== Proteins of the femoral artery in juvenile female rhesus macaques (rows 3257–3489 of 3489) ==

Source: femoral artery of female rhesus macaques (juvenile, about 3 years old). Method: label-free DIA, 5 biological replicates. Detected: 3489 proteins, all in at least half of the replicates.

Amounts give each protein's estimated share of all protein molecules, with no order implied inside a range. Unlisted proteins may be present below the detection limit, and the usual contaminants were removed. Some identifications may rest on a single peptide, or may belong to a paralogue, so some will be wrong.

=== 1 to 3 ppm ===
Id	Protein
A0A1D5Q086	Cap binding complex dependent translation initiation factor
A0A1D5Q3F5	
A0A1D5Q460	
A0A1D5Q5V1	
A0A1D5Q9H8	
A0A1D5QAG2	
A0A1D5QG00	
A0A1D5QG92	
A0A1D5QH19	
A0A1D5QKU6	
A0A1D5QL73	
A0A1D5QRK1	
A0A1D5QSH8	MICOS complex subunit MIC13
A0A1D5QXI9	
A0A1D5R120	
A0A1D5R416	
A0A1D5R859	
A0A1D5RE25	
A0A1D5RHG6	
A0A1D5RHY7	
A0A1D5RJY7	
A0A1D5RKM3	
A0A1D5RL85	
ABCC1	Multidrug resistance-associated protein 1
ABCG2	Broad substrate specificity ATP-binding cassette transporter ABCG2
ADA	Adenosine deaminase
ADGRL2	Adhesion G protein-coupled receptor L2
AGPAT5	1-acyl-sn-glycerol-3-phosphate acyltransferase epsilon
ALKBH4	AlkB homolog 4, lysine demethylase
AMFR	E3 ubiquitin-protein ligase AMFR
ANKRD27	Ankyrin repeat domain-containing protein 27
APBB1IP	Amyloid beta A4 precursor protein-binding family B member 1-interacting protein
ARHGEF40	Rho guanine nucleotide exchange factor 40
ARL15	ADP-ribosylation factor-like protein 15
ATAD1	Outer mitochondrial transmembrane helix translocase
BLOC1S3	Biogenesis of lysosome-related organelles complex 1 subunit 3
CBX3	Chromobox 3
CCS	Copper chaperone for superoxide dismutase
CDK4	Cyclin-dependent kinase 4
CFAP36	Cilia- and flagella-associated protein 36
COMMD9	COMM domain containing 9
CPT2	Carnitine O-palmitoyltransferase 2, mitochondrial
CTNNAL1	Alpha-catulin
DCAF8	DDB1 and CUL4 associated factor 8
DPP9	dipeptidyl-peptidase IV
DPYD	Dihydropyrimidine dehydrogenase [NADP(+)]
DST	Dystonin
EGK_00225	Serine/threonine-protein kinase mTOR
EGK_03882	Ras association domain-containing protein 3
EGK_05436	Exocyst complex component
EGK_05987	U4/U6.U5 tri-snRNP-associated 110 kDa protein
EGK_10683	Hormone-sensitive lipase
EGK_11884	Phosphatidylinositol 4,5-bisphosphate 3-kinase catalytic subunit alpha isoform
EGK_14438	Phenylalanine--tRNA ligase, mitochondrial
EGK_16187	Platelet-derived growth factor C
EGK_16655	DNA repair protein XRCC4
EGK_19449	Enoyl-CoA hydratase domain-containing protein 3, mitochondrial
EGK_20887	Lysosome-associated membrane glycoprotein 2
EMC1	ER membrane protein complex subunit 1
EMC7	Endoplasmic reticulum membrane protein complex subunit 7
EPHX2	Bifunctional epoxide hydrolase 2
F5	Coagulation factor V
F6PJA1	
F6RD69	
F6T381	
F6TT32	
F6V8Y4	
F7A308	Immunoglobulin V-set domain-containing protein
F7ACM0	
F7ALL1	
F7BTC4	
F7DIK0	
F7EBS1	
F7F4V7	
F7FDP9	
F7GRE8	
F7GST9	
FCSK	L-fucose kinase
FHIT	Bis(5'-adenosyl)-triphosphatase
GANC	Glucosidase alpha, neutral C
GCDH	Glutaryl-CoA dehydrogenase, mitochondrial
GEM	GTP-binding protein
GGH	folate gamma-glutamyl hydrolase
GOLGB1	Golgin B1
GOLPH3	Golgi phosphoprotein 3
H6PD	Hexose-6-phosphate dehydrogenase/glucose 1-dehydrogenase
HDGFL2	Hepatoma-derived growth factor-related protein 2
HECTD1	E3 ubiquitin-protein ligase
HSBP1	Heat shock factor-binding protein 1
HSPB7	Heat shock protein beta-7
INPP4A	Inositol polyphosphate-4-phosphatase type I A
KLHL42	Kelch-like protein 42
LMF2	Lipase maturation factor
LMO7	LIM domain 7
LOC100428304	AIG1-type G domain-containing protein
LOC706971	Caspase-1
LOC711440	NADP-dependent oxidoreductase domain-containing protein
LOC719690	Unconventional myosin-IXb
LRCH3	Leucine rich repeats and calponin homology domain containing 3
LRRC32	Transforming growth factor beta activator LRRC32
LUZP1	Leucine zipper protein 1
MAP3K5	mitogen-activated protein kinase kinase kinase
MAP4	Microtubule-associated protein
MFF	Mitochondrial fission factor
MIPEP	Mitochondrial intermediate peptidase
MRPL1	Large ribosomal subunit protein uL1m
MRPL38	Large ribosomal subunit protein mL38
MRPS6	Small ribosomal subunit protein bS6m
MVK	Mevalonate kinase
MYO1B	Unconventional myosin-Ib
NKIRAS2	NF-kappa-B inhibitor-interacting Ras-like protein 2
NOL3	Nucleolar protein 3
NPC1	NPC intracellular cholesterol transporter 1
NRP1	Neuropilin
OAS1	2'-5' oligoadenylate synthase
PAK1	non-specific serine/threonine protein kinase
PC	Pyruvate carboxylase
PCYT1A	choline-phosphate cytidylyltransferase
PDE12	2',5'-phosphodiesterase 12
PGM2L1	Glucose 1,6-bisphosphate synthase
PKP4	Plakophilin 4
PLBD2	Phospholipase B-like
POFUT2	GDP-fucose protein O-fucosyltransferase 2
PPP6R3	Protein phosphatase 6 regulatory subunit 3
PRKACB	cAMP-dependent protein kinase
PRUNE2	Protein prune homolog 2
PSMG3	Proteasome assembly chaperone 3
PTGES3L	Alanyl-tRNA editing protein Aarsd1
PTPMT1	Phosphatidylglycerophosphatase and protein-tyrosine phosphatase 1
PTS	6-pyruvoyl tetrahydrobiopterin synthase
RAB11FIP5	Rab11 family-interacting protein 5
RAB31	RAB31, member RAS onco family
RABIF	Guanine nucleotide exchange factor MSS4
RASA4	Ras GTPase-activating protein 4 isoform 1
RBM12B	RNA-binding protein 12B
REM1	GTP-binding protein
RERG	Ras-related and estrogen-regulated growth inhibitor
RETREG2	Reticulophagy regulator family member 2
RETSAT	All-trans-retinol 13,14-reductase
RMC1	Regulator of MON1-CCZ1 complex
RMND1	Required for meiotic nuclear division 1 homolog
RPRD1B	Regulation of nuclear pre-mRNA domain-containing protein
RRAD	GTP-binding protein RAD
RUFY1	RUN and FYVE domain-containing protein 1
RUSF1	RUS family member 1
SBF1	SET binding factor 1
SCRN2	Secernin-2
SCYL1	N-terminal kinase-like protein
SEC24A	SEC24 homolog A, COPII coat complex component
SELP	L-selectin
SERPINA7	Alpha-1-antitrypsin
SF3B6	Splicing factor 3B subunit 6
SIRT5	NAD-dependent protein deacylase sirtuin-5, mitochondrial
SNX4	Sorting nexin-4
STRN4	Striatin-4
SUPT4H1	Transcription elongation factor SPT4
SYDE1	Rho GTPase-activating protein SYDE1
SYNE2	Nesprin-2
TBC1D1	TBC1 domain family member 1
TBXA2R	Thromboxane A2 receptor
TFRC	Transferrin receptor protein 1
TGFB1	Transforming growth factor beta
THAP11	THAP domain-containing protein 11
TM7SF2	Delta(14)-sterol reductase TM7SF2
TMEM55B	Phosphatidylinositol-4,5-bisphosphate 4-phosphatase
TMTC3	Protein O-mannosyl-transferase TMTC3
TNPO3	Transportin-3
TTC7B	Tetratricopeptide repeat protein 7B
UCHL3	Ubiquitin carboxyl-terminal hydrolase
VCPIP1	ubiquitinyl hydrolase 1
VPS35L	VPS35 endosomal protein-sorting factor-like
VPS52	Vacuolar protein sorting-associated protein 52 homolog
VPS8	Vacuolar protein sorting-associated protein 8 homolog
WASHC4	WASH complex subunit 4
WBP2	WW domain binding protein 2
XPO5	Exportin-5

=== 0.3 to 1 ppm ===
Id	Description
A0A1D5Q386	
A0A1D5QC18	
A0A1D5QKE3	
A0A1D5QMJ9	
A0A1D5R216	
ALCAM	CD166 antigen
ANGPTL5	Angiopoietin like 5
ASAP1	ArfGAP with SH3 domain, ankyrin repeat and PH domain 1
ATG9A	ATP-binding cassette sub-family B member 6
CHAMP1	Chromosome alignment-maintaining phosphoprotein 1
CNOT9	CCR4-NOT transcription complex subunit 9
CNST	Consortin, connexin sorting protein
DIS3L2	DIS3-like exonuclease 2
EGK_05020	Peroxidasin
EGK_06931	SID1 transmembrane family member 2
EGK_20087	Protein FAM160B1
ERMP1	Endoplasmic reticulum metallopeptidase 1
F6PWV4	
F6RF11	
F6RG55	
F6VE23	
F7B1S9	
F7BXC4	
F7C878	
F7D8B2	
F7DTM2	
F7GWJ4	
F7HP24	
HERC4	Probable E3 ubiquitin-protein ligase HERC4
IPO9	Importin 9
ITGAM	Integrin subunit alpha M
ITGB4	Integrin beta
KIAA0754	Uncharacterized protein KIAA0754
LGALS8	Galectin
MAN2B2	Alpha-mannosidase
MED1	Mediator of RNA polymerase II transcription subunit 1
MOV10	RNA helicase
MRPL28	Large ribosomal subunit protein bL28m
NDE1	NudE neurodevelopment protein 1
NPNT	Nephronectin
PARP4	Poly [ADP-ribose] polymerase
PDS5A	PDS5 cohesin associated factor A
PLXNA1	Plexin-A1
PPP2R5B	Serine/threonine-protein phosphatase 2A 56 kDa regulatory subunit
RAB3GAP1	Rab3 GTPase-activating protein catalytic subunit
RABEP2	Rab GTPase-binding effector protein 2
RASA3	Ras GTPase-activating protein 3
SCAF4	SR-related CTD associated factor 4
SEC24B	SEC24 homolog B, COPII coat complex component
STK3	Serine/threonine-protein kinase 3
TBC1D8B	TBC1 domain family member 8B
TBL2	Transducin beta like 2
TMEM35A	Novel acetylcholine receptor chaperone
UBAP2L	Ubiquitin associated protein 2 like
UBE2A	E2 ubiquitin-conjugating enzyme
USP24	Ubiquitin carboxyl-terminal hydrolase 24
ZW10	Centromere/kinetochore protein zw10 homolog